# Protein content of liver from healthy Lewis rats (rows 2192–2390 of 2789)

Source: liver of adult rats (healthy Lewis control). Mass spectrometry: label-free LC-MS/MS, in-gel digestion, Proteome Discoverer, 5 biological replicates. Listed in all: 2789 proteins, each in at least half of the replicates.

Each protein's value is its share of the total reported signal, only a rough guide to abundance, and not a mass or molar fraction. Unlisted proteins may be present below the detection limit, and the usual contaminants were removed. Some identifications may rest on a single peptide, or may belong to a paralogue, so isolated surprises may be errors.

sorting nexin-4 (NP_001121022.1): 7.1 ppm; Dehydrogenase/reductase SDR family member 11 (NP_001014141.2): 7.1 ppm; Dsp: 7.1 ppm; Chid1: 7.1 ppm; 39S ribosomal protein L12, mitochondrial (NP_001025071.1): 7.1 ppm; liver cancer-related protein (ABD93210.1): 7.1 ppm; kinesin-like protein KIF13B isoform X1 (XP_008768975.1): 7.1 ppm; coatomer subunit zeta-1 isoform X1 (XP_017450392.1): 7.1 ppm; Pccb: 7.1 ppm; guanine nucleotide-binding protein g(i)/g(s)/g(o) subunit gamma-12 (NP_446113.1): 7 ppm; Vsnl1: 7 ppm; Tmx2: 7 ppm; Dpp7: 7 ppm; Akap1: 7 ppm; Rtn4: 7 ppm; oxysterol-binding protein 1 isoform X1 (XP_006231152.1): 7 ppm; STE20-like serine/threonine-protein kinase isoform X1 (XP_006231620.1): 7 ppm; Arg/Abl-interacting protein ArgBP2, isoform CRA_a (EDL78860.1): 7 ppm; TBC1 domain family member 15 isoform X1 (XP_006226083.1): 7 ppm; myosin-14 (NP_001094160.1): 7 ppm; urinary protein 3-like (XP_003754733.1): 6.9 ppm.
Abr: 6.9 ppm; Hmbs: 6.9 ppm; plastin-3 isoform X1 (XP_006257496.1): 6.9 ppm; Os9: 6.9 ppm; Crat: 6.9 ppm; neuroblastoma-amplified sequence isoform X8 (XP_017458650.1): 6.9 ppm; complement component 4, gene 2 precursor (NP_001002805.1): 6.9 ppm; B-cell receptor-associated protein 31 (NP_001004224.1): 6.9 ppm; Gnai3: 6.8 ppm; Putative transferase CAF17, mitochondrial (NP_001102297.1): 6.8 ppm; ubiquitin-conjugating enzyme E2 J1 isoform X2 (XP_008761835.1): 6.8 ppm; mitochondrial Rho GTPase 1 isoform X1 (XP_017452795.1): 6.8 ppm; Ketosamine-3-kinase (NP_001100547.2): 6.8 ppm; Integral membrane transport protein UST5r (AAH98905.1): 6.8 ppm; Iron-sulfur cluster assembly enzyme ISCU, mitochondrial (NP_001099406.1): 6.8 ppm; Metallo-beta-lactamase domain-containing protein 2 (NP_001102404.1): 6.8 ppm; Casp6: 6.8 ppm; Acyl-coenzyme A thioesterase 4 (NP_001102910.1): 6.7 ppm; Arsb: 6.7 ppm; biotinidase isoform X1 (XP_006252671.1): 6.7 ppm; ADP-dependent glucokinase precursor (NP_001094193.1): 6.7 ppm.
actin-binding LIM protein 2 isoform X1 (XP_017454787.1): 6.7 ppm; WASH complex subunit FAM21 isoform X1 (XP_006237209.1): 6.7 ppm; Lipopolysaccharide-responsive and beige-like anchor protein (NP_001102025.1): 6.7 ppm; Zfand6: 6.7 ppm; cx9C motif-containing protein 4 (XP_006222560.1): 6.7 ppm; Cd2ap: 6.7 ppm; Uox: 6.6 ppm; Gnb1: 6.6 ppm; Coatomer subunit gamma-2 (NP_001100399.1): 6.6 ppm; Ncln: 6.6 ppm; 60S ribosomal protein L22-like 1 (NP_001102018.1): 6.6 ppm; Epn1: 6.6 ppm; Cyp2b2: 6.6 ppm; proteasome assembly chaperone 1 isoform X2 (XP_006248216.1): 6.5 ppm; Creld2: 6.5 ppm; DnaJ homolog subfamily B member 12 (NP_001013929.1): 6.5 ppm; uncharacterized protein LOC100360095 precursor (NP_001244024.1): 6.5 ppm; Ca8: 6.5 ppm; Ublcp1: 6.5 ppm; Lgals9: 6.5 ppm; LOW QUALITY PROTEIN: 60S ribosomal protein L10a-like isoform X1 (XP_006246935.1): 6.5 ppm.
OX-2 membrane glycoprotein isoform X1 (XP_006248387.1): 6.5 ppm; Myadm: 6.5 ppm; Prefoldin subunit 6 (NP_997671.1): 6.4 ppm; Lamtor1: 6.4 ppm; Isyna1: 6.4 ppm; rCG42612, isoform CRA_b (EDL89691.1): 6.4 ppm; Coagulation factor X (EDM08870.1): 6.4 ppm; rCG43399, isoform CRA_b (EDL84907.1): 6.4 ppm; partner of Y14 and mago isoform X1 (XP_008763254.1): 6.4 ppm; Lhpp: 6.3 ppm; Immunoglobulin joining chain (EDL88516.1): 6.3 ppm; Mug2: 6.3 ppm; ERO1-like protein beta isoform X1 (XP_006254437.1): 6.3 ppm; proline-rich transmembrane protein 2 isoform X1 (XP_006230370.1): 6.3 ppm; Importin subunit alpha-3 (NP_001014793.1): 6.3 ppm; Ubxn1: 6.3 ppm; neuronal membrane glycoprotein M6-b isoform X3 (XP_006256913.1): 6.3 ppm; Safb: 6.2 ppm; apolipoprotein D, isoform CRA_a (EDM11469.1): 6.2 ppm; Ngly1: 6.2 ppm; F-box only protein 42 isoform X1 (XP_006239315.1): 6.2 ppm.
translocation protein SEC63 homolog isoform X1 (XP_006256632.1): 6.2 ppm; titin isoform X2 (XP_017456475.1): 6.2 ppm; Ras-related protein Rab-33B (NP_001102414.1): 6.2 ppm; UV excision repair protein RAD23 homolog A isoform X1 (XP_006255338.1): 6.1 ppm; LOW QUALITY PROTEIN: cAMP-dependent protein kinase catalytic subunit beta-like (XP_017460366.1): 6.1 ppm; ectonucleotide pyrophosphatase/phosphodiesterase 1, isoform CRA_a (EDL87772.1): 6.1 ppm; rCG36803, isoform CRA_b (EDL78024.1): 6.1 ppm; Spryd7: 6.1 ppm; Snca: 6.1 ppm; A1cf: 6.1 ppm; EDL89067.1: 6.1 ppm; Nolc1: 6.1 ppm; Flot1 protein (AAH64652.1): 6.1 ppm; Atg3: 6.1 ppm; Mrps7: 6.1 ppm; LOW QUALITY PROTEIN: IQ motif and SEC7 domain-containing protein 1 isoform X4 (XP_017458327.1): 6.1 ppm; Coq5: 6 ppm; Gdpd1: 6 ppm; probable proline--tRNA ligase, mitochondrial isoform X1 (XP_006238574.1): 6 ppm; Nploc4: 6 ppm; Arhgap44: 6 ppm.
Ppp1r14a: 6 ppm; sorting nexin-1 isoform X2 (XP_008764571.1): 6 ppm; Plp2: 6 ppm; C-Jun-amino-terminal kinase-interacting protein 4 isoform X1 (XP_017452873.1): 6 ppm; Iron-sulfur cluster assembly 2 homolog, mitochondrial precursor (NP_001102748.1): 6 ppm; Uncharacterized protein C1orf50 homolog (NP_001101439.1): 6 ppm; Lmf2: 5.9 ppm; aspartyl/asparaginyl beta-hydroxylase isoform X12 (XP_017458441.1): 5.9 ppm; A2m: 5.9 ppm; rCG51948, partial (EDL85640.1): 5.9 ppm; OCIA domain-containing protein 2 (NP_001258110.1): 5.8 ppm; stromal membrane-associated protein 1 isoform X1 (XP_002727223.3): 5.8 ppm; Fbl: 5.8 ppm; Sel1l: 5.8 ppm; cytoglobin, isoform CRA_a (EDM06685.1): 5.8 ppm; Cfdp1: 5.8 ppm; Lamin-B2 (NP_001292164.1): 5.8 ppm; tumor protein D54 isoform X1 (XP_006235816.1): 5.8 ppm; golgin subfamily A member 3 isoform X1 (XP_006249625.1): 5.8 ppm; Top1: 5.8 ppm; CAP-Gly domain-containing linker protein 1 isoform X1 (XP_017453938.1): 5.7 ppm.
Fads2: 5.7 ppm; Ndrg1: 5.7 ppm; Bag1: 5.7 ppm; AP-1 complex subunit sigma-2 isoform X4 (XP_006256922.1): 5.7 ppm; Protein kinase C epsilon (AAT65503.1): 5.7 ppm; Khdrbs1: 5.7 ppm; desmoglein-2 (XP_006222571.1): 5.7 ppm; ADP-ribosylation factor-like protein 3 isoform X1 (XP_006231621.1): 5.7 ppm; Trafficking protein particle complex subunit 5 (NP_001102320.1): 5.6 ppm; putative dimethylaniline monooxygenase (XP_006221613.1): 5.6 ppm; Septin5: 5.6 ppm; collagen alpha-1(XIV) chain precursor (NP_001124020.1): 5.6 ppm; Myh4: 5.6 ppm; deoxyribose-phosphate aldolase (XP_003754006.1): 5.6 ppm; Disintegrin and metalloproteinase domain-containing protein 23 (NP_001025070.1): 5.6 ppm; basic leucine zipper and W2 domain-containing protein 1 isoform X1 (XP_006245062.2): 5.6 ppm; Sec13: 5.6 ppm; Cryz: 5.6 ppm; Transmembrane protein 65 (NP_001094465.1): 5.5 ppm; cleavage and polyadenylation specificity factor subunit 6 isoform X1 (XP_006241434.1): 5.5 ppm; protein YIPF5 isoform X1 (XP_006254726.1): 5.5 ppm.
adenylosuccinate synthetase isozyme 1 (XP_001072867.1): 5.5 ppm; Edf1: 5.5 ppm; calcium uniporter protein, mitochondrial precursor (NP_001099868.1): 5.4 ppm; NFU1 iron-sulfur cluster scaffold homolog, mitochondrial precursor (NP_001100076.2): 5.4 ppm; Tra2b: 5.4 ppm; Hamp: 5.4 ppm; Srcin1: 5.4 ppm; phosphotriesterase-related protein isoform X1 (XP_006254352.2): 5.4 ppm; neural cell adhesion molecule 1 isoform X3 (XP_008764415.1): 5.4 ppm; Rai14: 5.4 ppm; ribonuclease H2 subunit B isoform X1 (XP_008768984.1): 5.3 ppm; 5'-nucleotidase domain-containing protein 3 (NP_001128359.1): 5.3 ppm; V-type proton ATPase subunit D (NP_955418.1): 5.3 ppm; Lgals1: 5.3 ppm; signal transducer and activator of transcription 2 isoform X1 (XP_006240809.1): 5.3 ppm; Jagn1: 5.3 ppm; Cpe: 5.3 ppm; Grb2: 5.3 ppm; Ras-related protein Rab-5B (NP_001073405.1): 5.3 ppm; Selenof: 5.3 ppm; AP-2 complex subunit alpha-2 (NP_112270.2): 5.3 ppm.
Apoc4: 5.3 ppm; rCG38907, isoform CRA_a (EDL86311.1): 5.3 ppm; Cadm4: 5.3 ppm; calcium/calmodulin-dependent protein kinase type 1D (NP_001100835.1): 5.3 ppm; Dnm1: 5.3 ppm; Erythrocyte membrane protein band 4.2 (NP_001102060.1): 5.2 ppm; Selenop: 5.2 ppm; Apoptotic chromatin condensation inducer in the nucleus (NP_001163939.1): 5.2 ppm; Stat5b: 5.2 ppm; Serpinh1 protein (AAH86529.1): 5.2 ppm; Skic8: 5.2 ppm; quinone oxidoreductase-like protein 2 isoform X1 (XP_008767839.1): 5.2 ppm; Sfxn5: 5.1 ppm; Nptx1: 5.1 ppm; protein phosphatase 1B isoform 2 (NP_001257548.1): 5.1 ppm; N(4)-(beta-N-acetylglucosaminyl)-L-asparaginase isoform X1 (XP_006253173.1): 5.1 ppm; Protein diaphanous homolog 1 (NP_001100863.2): 5.1 ppm; Ghitm: 5.1 ppm; nuclear distribution protein nudE-like 1 isoform X1 (XP_006246635.1): 5.1 ppm; tripartite motif protein 3, isoform CRA_a (EDM18030.1): 5 ppm; Mannose-P-dolichol utilization defect 1 protein (NP_001100481.1): 5 ppm.
Fabp3: 5 ppm; Casp2: 5 ppm; dolichyl-phosphate beta-glucosyltransferase (NP_001020578.1): 5 ppm; Transmembrane protein 263 (NP_001102209.1): 5 ppm; serpin B9 isoform X1 (XP_006253934.1): 5 ppm; Txndc12 protein, partial (AAI58738.1): 5 ppm; stromal interaction molecule 1 (predicted), isoform CRA_b (EDM18192.1): 5 ppm; Nucleolar protein 56 (NP_001020903.1): 4.9 ppm; Vasodilator-stimulated phosphoprotein (NP_001101945.2): 4.9 ppm; Cell cycle and apoptosis regulator protein 2 (NP_001163943.1): 4.9 ppm.